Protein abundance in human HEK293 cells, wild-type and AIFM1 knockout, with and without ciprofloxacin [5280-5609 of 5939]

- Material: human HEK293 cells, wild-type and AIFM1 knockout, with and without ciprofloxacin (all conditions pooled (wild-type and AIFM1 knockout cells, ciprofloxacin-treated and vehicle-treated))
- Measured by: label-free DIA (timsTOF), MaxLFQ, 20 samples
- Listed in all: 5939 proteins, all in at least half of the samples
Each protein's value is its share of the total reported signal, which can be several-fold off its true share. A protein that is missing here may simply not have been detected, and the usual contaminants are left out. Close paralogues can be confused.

- SLC26A2, Sulfate transporter — 12 ppm, found in 19 of 20
- RAB3IP, Rab-3A-interacting protein — 12 ppm
- SLC35F2, Solute carrier family 35 member F2 — 12 ppm
- PICK1, PRKCA-binding protein — 12 ppm
- YAP1, Transcriptional coactivator YAP1 — 12 ppm, found in 17 of 20
- PPP1R10, Serine/threonine-protein phosphatase 1 regulatory subunit 10 — 12 ppm
- LIG4, DNA ligase 4 — 12 ppm, found in 19 of 20
- SLC30A5, Proton-coupled zinc antiporter SLC30A5 — 12 ppm
- ABCB1, ATP-dependent translocase ABCB1 — 12 ppm, found in 14 of 20
- SNAP29, Synaptosomal-associated protein 29 — 12 ppm, found in 17 of 20
- CMTM4, CKLF-like MARVEL transmembrane domain-containing protein 4 — 12 ppm, found in 18 of 20
- SMUG1, Single-strand selective monofunctional uracil DNA glycosylase — 12 ppm
- SIX1, Homeobox protein SIX1 — 12 ppm
- DUS1L, tRNA-dihydrouridine(16/17) synthase [NAD(P)(+)]-like — 12 ppm
- KDM5A, Lysine-specific demethylase 5A — 12 ppm
- EHD1, EH domain-containing protein 1 — 12 ppm, found in 14 of 20
- STRADA, STE20-related kinase adapter protein alpha — 12 ppm, found in 17 of 20
- ADGRL1, Adhesion G protein-coupled receptor L1 — 12 ppm, found in 19 of 20
- UBTD2, Ubiquitin domain-containing protein 2 — 12 ppm, found in 19 of 20
- SH2B1, SH2B adapter protein 1 — 12 ppm, found in 19 of 20
- CCDC59, Thyroid transcription factor 1-associated protein 26 — 12 ppm, found in 15 of 20
- STRBP, Spermatid perinuclear RNA-binding protein — 12 ppm, found in 14 of 20
- RBM12B, RNA-binding protein 12B — 12 ppm
- SP2, Transcription factor Sp2 — 12 ppm
- ZGRF1, 5'-3' DNA helicase ZGRF1 — 12 ppm, found in 18 of 20
- PDE5A, cGMP-specific 3',5'-cyclic phosphodiesterase — 12 ppm, found in 19 of 20
- TOR2A, Torsin-2A — 12 ppm
- TRIM41, E3 ubiquitin-protein ligase TRIM41 — 12 ppm, found in 16 of 20
- ACTR8, Actin-related protein 8 — 12 ppm, found in 18 of 20
- ZNF654, Zinc finger protein 654 — 12 ppm
- MBD3, Methyl-CpG-binding domain protein 3 — 12 ppm, found in 15 of 20
- DENND5B, DENN domain-containing protein 5B — 12 ppm
- RIPOR1, Rho family-interacting cell polarization regulator 1 — 12 ppm
- EFNB1, Ephrin-B1 — 12 ppm, found in 19 of 20
- TXNDC11, Thioredoxin domain-containing protein 11 — 12 ppm, found in 19 of 20
- HAUS7, HAUS augmin-like complex subunit 7 — 12 ppm, found in 19 of 20
- MTM1, Myotubularin — 12 ppm
- IGSF3, Immunoglobulin superfamily member 3 — 12 ppm
- ACADS, Short-chain specific acyl-CoA dehydrogenase, mitochondrial — 12 ppm, found in 19 of 20
- RGS12, Regulator of G-protein signaling 12 — 12 ppm, found in 19 of 20
- AMACR, Alpha-methylacyl-CoA racemase — 12 ppm, found in 18 of 20
- ATP8B2, Phospholipid-transporting ATPase ID — 12 ppm
- WDR45B, WD repeat domain phosphoinositide-interacting protein 3 — 12 ppm, found in 15 of 20
- CELSR1, Cadherin EGF LAG seven-pass G-type receptor 1 — 12 ppm
- TCF25, Ribosome quality control complex subunit TCF25 — 12 ppm, found in 19 of 20
- MRPL46, Large ribosomal subunit protein mL46 — 12 ppm, found in 14 of 20
- SAP130, Histone deacetylase complex subunit SAP130 — 12 ppm, found in 12 of 20
- POLG2, DNA polymerase subunit gamma-2 — 12 ppm, found in 17 of 20
- BAG4, BAG family molecular chaperone regulator 4 — 12 ppm, found in 18 of 20
- KRIT1, Krev interaction trapped protein 1 — 12 ppm
- C1QTNF3, Complement C1q tumor necrosis factor-related protein 3 — 12 ppm, found in 16 of 20
- SDCCAG8, Serologically defined colon cancer antigen 8 — 12 ppm, found in 15 of 20
- WASHC2C, WASH complex subunit 2C — 12 ppm
- FOXK2, Forkhead box protein K2 — 12 ppm
- HPCAL1, Hippocalcin-like protein 1 — 12 ppm, found in 17 of 20
- PDZD11, PDZ domain-containing protein 11 — 12 ppm, found in 13 of 20
- MPDZ, Multiple PDZ domain protein — 11 ppm
- EIF4E2, Eukaryotic translation initiation factor 4E type 2 — 11 ppm, found in 15 of 20
- COX5A, Cytochrome c oxidase subunit 5A, mitochondrial — 11 ppm, found in 14 of 20
- SALL2, Sal-like protein 2 — 11 ppm
- MTNAP1, Mitochondrial nucleoid-associated protein 1 — 11 ppm, found in 15 of 20
- GINS3, DNA replication complex GINS protein PSF3 — 11 ppm
- NHEJ1, Non-homologous end-joining factor 1 — 11 ppm, found in 17 of 20
- VANGL1, Vang-like protein 1 — 11 ppm
- ARMH3, Armadillo-like helical domain-containing protein 3 — 11 ppm
- FN1, Fibronectin — 11 ppm, found in 18 of 20
- EIF2B2, Translation initiation factor eIF2B subunit beta — 11 ppm, found in 16 of 20
- PRR12, Proline-rich protein 12 — 11 ppm
- SFMBT2, Scm-like with four MBT domains protein 2 — 11 ppm, found in 15 of 20
- RRN3, RNA polymerase I-specific transcription initiation factor RRN3 — 11 ppm
- SNAP23, Synaptosomal-associated protein 23 — 11 ppm, found in 18 of 20
- MRFAP1, MORF4 family-associated protein 1 — 11 ppm, found in 18 of 20
- FBXL20, F-box/LRR-repeat protein 20 — 11 ppm
- COG2, Conserved oligomeric Golgi complex subunit 2 — 11 ppm
- GLIPR2, Golgi-associated plant pathogenesis-related protein 1 — 11 ppm
- GUCY1B1, Guanylate cyclase soluble subunit beta-1 — 11 ppm
- HMGN5, High mobility group nucleosome-binding domain-containing protein 5 — 11 ppm, found in 19 of 20
- E2F3, Transcription factor E2F3 — 11 ppm
- ZBED5, Zinc finger BED domain-containing protein 5 — 11 ppm, found in 18 of 20
- TFPT, TCF3 fusion partner — 11 ppm
- NCOA4, Nuclear receptor coactivator 4 — 11 ppm, found in 15 of 20
- SLC25A35, Solute carrier family 25 member 35 — 11 ppm, found in 18 of 20
- OGFOD3, 2-oxoglutarate and iron-dependent oxygenase domain-containing protein 3 — 11 ppm, found in 17 of 20
- NFRKB, Nuclear factor related to kappa-B-binding protein — 11 ppm
- ATP6V1C1, V-type proton ATPase subunit C 1 — 11 ppm, found in 18 of 20
- FBN2, Fibrillin-2 — 11 ppm, found in 18 of 20
- NOMO3/NOMO2, BOS complex subunit NOMO3 — 11 ppm
- TRAF5, TNF receptor-associated factor 5 — 11 ppm, found in 19 of 20
- EMSY, BRCA2-interacting transcriptional repressor EMSY — 11 ppm
- PLEKHG2, Pleckstrin homology domain-containing family G member 2 — 11 ppm, found in 17 of 20
- PSD3, PH and SEC7 domain-containing protein 3 — 11 ppm, found in 17 of 20
- FOXO1, Forkhead box protein O1 — 11 ppm
- MYBL2, Myb-related protein B — 11 ppm, found in 15 of 20
- TANK, TRAF family member-associated NF-kappa-B activator — 11 ppm, found in 12 of 20
- RTF2, Replication termination factor 2 — 11 ppm, found in 19 of 20
- SHROOM1, Protein Shroom1 — 11 ppm
- TMEM94, Transmembrane protein 94 — 11 ppm, found in 18 of 20
- CTNNAL1, Alpha-catulin — 11 ppm, found in 13 of 20
- MRPS35, Small ribosomal subunit protein mS35 — 11 ppm, found in 18 of 20
- MCAT, Malonyl-CoA-acyl carrier protein transacylase, mitochondrial — 11 ppm
- RAB4B, Ras-related protein Rab-4B — 11 ppm, found in 17 of 20
- ARNT, Aryl hydrocarbon receptor nuclear translocator — 11 ppm
- GID4, Glucose-induced degradation protein 4 homolog — 11 ppm, found in 13 of 20
- XYLT2, Xylosyltransferase 2 — 11 ppm, found in 16 of 20
- ROR1, Inactive tyrosine-protein kinase transmembrane receptor ROR1 — 11 ppm, found in 17 of 20
- FIS1, Mitochondrial fission 1 protein — 11 ppm
- MAGI1, Membrane-associated guanylate kinase, WW and PDZ domain-containing protein 1 — 11 ppm, found in 18 of 20
- CASKIN2, Caskin-2 — 11 ppm, found in 17 of 20
- BAZ1B, Tyrosine-protein kinase BAZ1B — 11 ppm, found in 19 of 20
- CNRIP1, CB1 cannabinoid receptor-interacting protein 1 — 11 ppm, found in 19 of 20
- SYBU, Syntabulin — 11 ppm, found in 17 of 20
- DDX55, ATP-dependent RNA helicase DDX55 — 11 ppm, found in 18 of 20
- NOP16, Nucleolar protein 16 — 11 ppm, found in 13 of 20
- CROT, Peroxisomal carnitine O-octanoyltransferase — 11 ppm
- MRPL28, Large ribosomal subunit protein bL28m — 11 ppm
- GMPR, GMP reductase 1 — 11 ppm
- RFX7, DNA-binding protein RFX7 — 11 ppm, found in 18 of 20
- USP42, Ubiquitin carboxyl-terminal hydrolase 42 — 11 ppm, found in 18 of 20
- ABHD6, Monoacylglycerol lipase ABHD6 — 11 ppm, found in 18 of 20
- TTC3, E3 ubiquitin-protein ligase TTC3 — 11 ppm
- RIPK4, Receptor-interacting serine/threonine-protein kinase 4 — 11 ppm
- MINPP1, Multiple inositol polyphosphate phosphatase 1 — 11 ppm, found in 13 of 20
- SMYD3, Histone-lysine N-methyltransferase SMYD3 — 11 ppm, found in 15 of 20
- UNC93B1, Protein unc-93 homolog B1 — 11 ppm, found in 16 of 20
- FREM2, FRAS1-related extracellular matrix protein 2 — 11 ppm
- ELOA, Elongin-A — 11 ppm, found in 19 of 20
- PGS1, CDP-diacylglycerol--glycerol-3-phosphate 3-phosphatidyltransferase, mitochondrial — 11 ppm, found in 18 of 20
- MAPK8, Mitogen-activated protein kinase 8 — 11 ppm
- PSIP1, PC4 and SFRS1-interacting protein — 11 ppm, found in 14 of 20
- MAP3K20, Mitogen-activated protein kinase kinase kinase 20 — 11 ppm
- RABGEF1, Rab5 GDP/GTP exchange factor — 11 ppm, found in 11 of 20
- EXTL2, Exostosin-like 2 — 11 ppm, found in 14 of 20
- SMTN, Smoothelin — 11 ppm
- UBE3B, Ubiquitin-protein ligase E3B — 11 ppm
- ZFHX4, Zinc finger homeobox protein 4 — 11 ppm
- VAMP3, Vesicle-associated membrane protein 3 — 10 ppm
- EHHADH, Peroxisomal bifunctional enzyme — 10 ppm, found in 16 of 20
- GTF2E2, Transcription initiation factor IIE subunit beta — 10 ppm, found in 16 of 20
- KBTBD11, Kelch repeat and BTB domain-containing protein 11 — 10 ppm
- SCAF1, Splicing factor, arginine/serine-rich 19 — 10 ppm
- EYA4, Protein phosphatase EYA4 — 10 ppm
- COPS4, COP9 signalosome complex subunit 4 — 10 ppm, found in 19 of 20
- SNU13, NHP2-like protein 1 — 10 ppm, found in 19 of 20
- ARHGEF11, Rho guanine nucleotide exchange factor 11 — 10 ppm
- DIP2C, Disco-interacting protein 2 homolog C — 10 ppm, found in 19 of 20
- FNBP1L, Formin-binding protein 1-like — 10 ppm, found in 17 of 20
- PDZRN3, E3 ubiquitin-protein ligase PDZRN3 — 10 ppm, found in 19 of 20
- KIF20B, Kinesin-like protein KIF20B — 10 ppm, found in 18 of 20
- NUDT2, Bis(5'-nucleosyl)-tetraphosphatase [asymmetrical] — 10 ppm, found in 17 of 20
- AGAP1, Arf-GAP with GTPase, ANK repeat and PH domain-containing protein 1 — 10 ppm
- ABCA3, Phospholipid-transporting ATPase ABCA3 — 10 ppm, found in 17 of 20
- HMGCR, 3-hydroxy-3-methylglutaryl-coenzyme A reductase — 10 ppm, found in 19 of 20
- THBS1, Thrombospondin-1 — 10 ppm
- GOLT1B, Vesicle transport protein GOT1B — 10 ppm
- LRRC42, Leucine-rich repeat-containing protein 42 — 10 ppm
- GLDC, Glycine dehydrogenase (decarboxylating), mitochondrial — 10 ppm
- RFXAP, Regulatory factor X-associated protein — 10 ppm, found in 18 of 20
- ARID5B, AT-rich interactive domain-containing protein 5B — 10 ppm, found in 19 of 20
- SPICE1, Spindle and centriole-associated protein 1 — 10 ppm, found in 18 of 20
- B3GLCT, Beta-1,3-glucosyltransferase — 10 ppm, found in 19 of 20
- CPNE2, Copine-2 — 10 ppm
- SFXN3, Sideroflexin-3 — 10 ppm, found in 16 of 20
- MEAF6, Chromatin modification-related protein MEAF6 — 10 ppm, found in 13 of 20
- RIMOC1, RAB7A-interacting MON1-CCZ1 complex subunit 1 — 10 ppm
- MRPL4, Large ribosomal subunit protein uL4m — 10 ppm
- IREB2, Iron-responsive element-binding protein 2 — 10 ppm
- FBH1, F-box DNA helicase 1 — 10 ppm
- FBXO42, F-box only protein 42 — 10 ppm, found in 16 of 20
- LRR1, Leucine-rich repeat protein 1 — 10 ppm
- OTULINL, Inactive ubiquitin thioesterase OTULINL — 10 ppm, found in 16 of 20
- ARL6, ADP-ribosylation factor-like protein 6 — 10 ppm
- CNNM2, Metal transporter CNNM2 — 10 ppm
- STX8, Syntaxin-8 — 10 ppm, found in 18 of 20
- PPP1R35, Protein phosphatase 1 regulatory subunit 35 — 10 ppm, found in 17 of 20
- FBXO21, F-box only protein 21 — 10 ppm, found in 15 of 20
- MARS2, Methionine--tRNA ligase, mitochondrial — 10 ppm
- BCAM, Basal cell adhesion molecule — 10 ppm, found in 19 of 20
- GMIP, GEM-interacting protein — 10 ppm
- IFT74, Intraflagellar transport protein 74 homolog — 10 ppm, found in 17 of 20
- BIN1, Myc box-dependent-interacting protein 1 — 10 ppm
- AMMECR1L, AMMECR1-like protein — 10 ppm
- LRRC8C, Volume-regulated anion channel subunit LRRC8C — 10 ppm
- PHF14, PHD finger protein 14 — 9.9 ppm
- PI4K2B, Phosphatidylinositol 4-kinase type 2-beta — 9.9 ppm, found in 16 of 20
- GTF2H3, General transcription factor IIH subunit 3 — 9.9 ppm, found in 19 of 20
- FAM8A1, Protein FAM8A1 — 9.9 ppm
- LENG9, Leukocyte receptor cluster member 9 — 9.9 ppm, found in 16 of 20
- MAP2K4, Dual specificity mitogen-activated protein kinase kinase 4 — 9.9 ppm, found in 16 of 20
- SYNE1, Nesprin-1 — 9.9 ppm, found in 16 of 20
- FRMD6, FERM domain-containing protein 6 — 9.9 ppm
- AURKA, Aurora kinase A — 9.8 ppm, found in 19 of 20
- PSMB9, Proteasome subunit beta type-9 — 9.8 ppm, found in 11 of 20
- MKI67, Proliferation marker protein Ki-67 — 9.8 ppm, found in 18 of 20
- BAZ2A, Bromodomain adjacent to zinc finger domain protein 2A — 9.8 ppm, found in 19 of 20
- ELF2, ETS-related transcription factor Elf-2 — 9.8 ppm, found in 16 of 20
- SMYD4, Protein-lysine N-methyltransferase SMYD4 — 9.8 ppm, found in 17 of 20
- NIBAN2, Protein Niban 2 — 9.8 ppm, found in 18 of 20
- GTF2H1, General transcription factor IIH subunit 1 — 9.8 ppm
- ATXN3, Ataxin-3 — 9.7 ppm, found in 17 of 20
- GXYLT1, Glucoside xylosyltransferase 1 — 9.7 ppm
- ZFP91, E3 ubiquitin-protein ligase ZFP91 — 9.7 ppm, found in 19 of 20
- HAUS3, HAUS augmin-like complex subunit 3 — 9.7 ppm, found in 17 of 20
- KLHL12, Kelch-like protein 12 — 9.7 ppm, found in 18 of 20
- MRPL34, Large ribosomal subunit protein bL34m — 9.7 ppm, found in 13 of 20
- MPHOSPH10, U3 small nucleolar ribonucleoprotein protein MPP10 — 9.6 ppm
- FAM185A, Protein FAM185A — 9.6 ppm, found in 17 of 20
- SYDE1, Rho GTPase-activating protein SYDE1 — 9.6 ppm
- SULT1A1, Sulfotransferase 1A1 — 9.6 ppm, found in 15 of 20
- CAMLG, Guided entry of tail-anchored proteins factor CAMLG — 9.6 ppm
- PARVB, Beta-parvin — 9.6 ppm
- GLMP, Glycosylated lysosomal membrane protein — 9.6 ppm, found in 19 of 20
- TECPR2, Tectonin beta-propeller repeat-containing protein 2 — 9.6 ppm, found in 18 of 20
- BNIP1, Vesicle transport protein SEC20 — 9.6 ppm, found in 13 of 20
- CCDC97, Coiled-coil domain-containing protein 97 — 9.6 ppm, found in 18 of 20
- ZNF703, Zinc finger protein 703 — 9.6 ppm, found in 12 of 20
- TTC33, Tetratricopeptide repeat protein 33 — 9.6 ppm
- FLCN, Folliculin — 9.5 ppm
- SPAG7, Sperm-associated antigen 7 — 9.5 ppm, found in 16 of 20
- PHYH, Phytanoyl-CoA dioxygenase, peroxisomal — 9.5 ppm, found in 10 of 20
- POMGNT2, Protein O-linked-mannose beta-1,4-N-acetylglucosaminyltransferase 2 — 9.5 ppm, found in 19 of 20
- SAMD9, Sterile alpha motif domain-containing protein 9 — 9.5 ppm, found in 16 of 20
- LDLRAP1, Low density lipoprotein receptor adapter protein 1 — 9.4 ppm
- AP4S1, AP-4 complex subunit sigma-1 — 9.4 ppm, found in 18 of 20
- ZNF689, Zinc finger protein 689 — 9.4 ppm
- WDSUB1, WD repeat, SAM and U-box domain-containing protein 1 — 9.4 ppm, found in 17 of 20
- ARID1A, AT-rich interactive domain-containing protein 1A — 9.4 ppm
- SECISBP2, Selenocysteine insertion sequence-binding protein 2 — 9.4 ppm, found in 19 of 20
- SNAPIN, SNARE-associated protein Snapin — 9.4 ppm, found in 16 of 20
- CLN8, Protein CLN8 — 9.4 ppm
- TRAF3IP1, TRAF3-interacting protein 1 — 9.4 ppm, found in 13 of 20
- ISL2, Insulin gene enhancer protein ISL-2 — 9.4 ppm, found in 13 of 20
- TADA3, Transcriptional adapter 3 — 9.3 ppm, found in 19 of 20
- NDUFB7, NADH dehydrogenase [ubiquinone] 1 beta subcomplex subunit 7 — 9.3 ppm, found in 18 of 20
- GNG12, Guanine nucleotide-binding protein G(I)/G(S)/G(O) subunit gamma-12 — 9.3 ppm, found in 18 of 20
- SCAF11, Protein SCAF11 — 9.3 ppm, found in 18 of 20
- SBF2, Myotubularin-related protein 13 — 9.3 ppm, found in 19 of 20
- AGRN, Agrin — 9.3 ppm, found in 11 of 20
- MFF, Mitochondrial fission factor — 9.3 ppm
- PALS1, Protein PALS1 — 9.3 ppm
- THOC7, THO complex subunit 7 — 9.3 ppm, found in 10 of 20
- DUSP9, Dual specificity protein phosphatase 9 — 9.3 ppm
- GRPEL1, GrpE protein homolog 1, mitochondrial — 9.2 ppm, found in 16 of 20
- DTX3L, E3 ubiquitin-protein ligase DTX3L — 9.2 ppm, found in 11 of 20
- TTI2, TELO2-interacting protein 2 — 9.2 ppm, found in 16 of 20
- EXOSC3, Exosome complex component RRP40 — 9.2 ppm, found in 19 of 20
- SLC27A3, Long-chain fatty acid transport protein 3 — 9.2 ppm
- POGLUT1, Protein O-glucosyltransferase 1 — 9.2 ppm, found in 17 of 20
- SAMD11, Sterile alpha motif domain-containing protein 11 — 9.2 ppm, found in 18 of 20
- ZBTB34, Zinc finger and BTB domain-containing protein 34 — 9.2 ppm, found in 14 of 20
- RNF41, E3 ubiquitin-protein ligase NRDP1 — 9.2 ppm, found in 18 of 20
- IFT22, Intraflagellar transport protein 22 homolog — 9.2 ppm, found in 12 of 20
- SEMA3C, Semaphorin-3C — 9.2 ppm, found in 11 of 20
- CCDC134, Coiled-coil domain-containing protein 134 — 9.2 ppm, found in 15 of 20
- SH3D19, SH3 domain-containing protein 19 — 9.2 ppm, found in 17 of 20
- AVL9, Late secretory pathway protein AVL9 homolog — 9.2 ppm, found in 16 of 20
- NDUFAF2, NADH dehydrogenase [ubiquinone] 1 alpha subcomplex assembly factor 2 — 9.2 ppm, found in 13 of 20
- NFATC3, Nuclear factor of activated T-cells, cytoplasmic 3 — 9.1 ppm
- CSGALNACT2, Chondroitin sulfate N-acetylgalactosaminyltransferase 2 — 9.1 ppm, found in 15 of 20
- DPAGT1, UDP-N-acetylglucosamine--dolichyl-phosphate N-acetylglucosaminephosphotransferase — 9.1 ppm, found in 18 of 20
- TBCCD1, TBCC domain-containing protein 1 — 9.1 ppm, found in 18 of 20
- TMEM87A, Transmembrane protein 87A — 9.1 ppm, found in 16 of 20
- CRMP1, Dihydropyrimidinase-related protein 1 — 9.1 ppm, found in 12 of 20
- USP30, Ubiquitin carboxyl-terminal hydrolase 30 — 9.1 ppm
- PLD1, Phospholipase D1 — 9.1 ppm, found in 17 of 20
- UBAC1, Ubiquitin-associated domain-containing protein 1 — 9.1 ppm, found in 18 of 20
- CBX4, E3 SUMO-protein ligase CBX4 — 9.1 ppm
- RBBP8, DNA endonuclease RBBP8 — 9.1 ppm, found in 18 of 20
- MTBP, Mdm2-binding protein — 9.1 ppm
- ZNF708, Zinc finger protein 708 — 9 ppm, found in 14 of 20
- MAP3K1, Mitogen-activated protein kinase kinase kinase 1 — 9 ppm, found in 15 of 20
- PSRC1, Proline/serine-rich coiled-coil protein 1 — 9 ppm
- PIP4K2B, Phosphatidylinositol 5-phosphate 4-kinase type-2 beta — 9 ppm
- DESI2, Deubiquitinase DESI2 — 9 ppm, found in 18 of 20
- ZNF777, Zinc finger protein 777 — 9 ppm, found in 15 of 20
- EEF1AKMT1, EEF1A lysine methyltransferase 1 — 9 ppm, found in 18 of 20
- RAB32, Ras-related protein Rab-32 — 8.9 ppm, found in 11 of 20
- MCRS1, Microspherule protein 1 — 8.9 ppm, found in 18 of 20
- SNF8, Vacuolar-sorting protein SNF8 — 8.9 ppm, found in 14 of 20
- RBM45, RNA-binding protein 45 — 8.9 ppm, found in 17 of 20
- KCTD1, BTB/POZ domain-containing protein KCTD1 — 8.9 ppm, found in 14 of 20
- IFT81, Intraflagellar transport protein 81 homolog — 8.9 ppm, found in 11 of 20
- ANKRD11, Ankyrin repeat domain-containing protein 11 — 8.9 ppm, found in 18 of 20
- YEATS4, YEATS domain-containing protein 4 — 8.9 ppm, found in 13 of 20
- NFKBIE, NF-kappa-B inhibitor epsilon — 8.9 ppm
- UBXN8, UBX domain-containing protein 8 — 8.9 ppm
- MMAB, Corrinoid adenosyltransferase MMAB — 8.9 ppm, found in 14 of 20
- ARFGEF3, Brefeldin A-inhibited guanine nucleotide-exchange protein 3 — 8.9 ppm
- TYW3, tRNA wybutosine-synthesizing protein 3 homolog — 8.8 ppm
- PPP3CC, Serine/threonine-protein phosphatase 2B catalytic subunit gamma isoform — 8.8 ppm, found in 13 of 20
- FAM3C, Protein FAM3C — 8.8 ppm, found in 19 of 20
- LACTB, Serine beta-lactamase-like protein LACTB, mitochondrial — 8.8 ppm
- ERF, ETS domain-containing transcription factor ERF — 8.8 ppm, found in 15 of 20
- CDYL, Chromodomain Y-like protein — 8.8 ppm, found in 17 of 20
- STX3, Syntaxin-3 — 8.8 ppm, found in 17 of 20
- CNTNAP1, Contactin-associated protein 1 — 8.7 ppm, found in 18 of 20
- NABP2, SOSS complex subunit B1 — 8.7 ppm, found in 19 of 20
- ITGAV, Integrin alpha-V — 8.7 ppm
- COPS7B, COP9 signalosome complex subunit 7b — 8.7 ppm, found in 17 of 20
- TRUB2, Pseudouridylate synthase TRUB2, mitochondrial — 8.7 ppm, found in 15 of 20
- MRPL14, Large ribosomal subunit protein uL14m — 8.7 ppm, found in 17 of 20
- SNRNP48, U11/U12 small nuclear ribonucleoprotein 48 kDa protein — 8.7 ppm
- ZNF800, Zinc finger protein 800 — 8.7 ppm, found in 13 of 20
- AP5Z1, AP-5 complex subunit zeta-1 — 8.7 ppm, found in 17 of 20
- AATF, Protein AATF — 8.7 ppm
- SPOUT1, 28S rRNA (uridine-N(3))-methyltransferase — 8.7 ppm, found in 19 of 20
- CHP1, Calcineurin B homologous protein 1 — 8.7 ppm, found in 16 of 20
- CCNL1, Cyclin-L1 — 8.6 ppm
- MPP7, MAGUK p55 subfamily member 7 — 8.6 ppm, found in 19 of 20
- ITGA6, Integrin alpha-6 — 8.6 ppm, found in 16 of 20
- GINS1, DNA replication complex GINS protein PSF1 — 8.6 ppm, found in 18 of 20
- IQCB1, IQ calmodulin-binding motif-containing protein 1 — 8.6 ppm, found in 17 of 20
- LZTFL1, Leucine zipper transcription factor-like protein 1 — 8.6 ppm, found in 13 of 20
- HSD17B8, (3R)-3-hydroxyacyl-CoA dehydrogenase — 8.6 ppm, found in 18 of 20
- SESN3, Sestrin-3 — 8.5 ppm, found in 17 of 20
- GARRE1, Granule associated Rac and RHOG effector protein 1 — 8.5 ppm
- H1-0, Histone H1.0 — 8.5 ppm, found in 12 of 20
- IAH1, Isoamyl acetate-hydrolyzing esterase 1 homolog — 8.5 ppm, found in 19 of 20
- CNOT10, CCR4-NOT transcription complex subunit 10 — 8.5 ppm, found in 16 of 20
- DPY19L1, Protein C-mannosyl-transferase DPY19L1 — 8.5 ppm, found in 17 of 20
- FRAS1, Extracellular matrix organizing protein FRAS1 — 8.5 ppm
- CCNK, Cyclin-K — 8.5 ppm, found in 16 of 20
- SERPINB9, Serpin B9 — 8.5 ppm, found in 11 of 20
- DCAF15, DDB1- and CUL4-associated factor 15 — 8.5 ppm
- GREB1, Protein GREB1 — 8.5 ppm, found in 17 of 20
- GLE1, mRNA export factor GLE1 — 8.5 ppm, found in 17 of 20
- PAG1, Phosphoprotein associated with glycosphingolipid-enriched microdomains 1 — 8.5 ppm, found in 19 of 20
- ZUP1, Zinc finger-containing ubiquitin peptidase 1 — 8.4 ppm
- NAPG, Gamma-soluble NSF attachment protein — 8.4 ppm, found in 17 of 20
- CRTC3, CREB-regulated transcription coactivator 3 — 8.4 ppm, found in 16 of 20
- LARP6, La-related protein 6 — 8.4 ppm, found in 12 of 20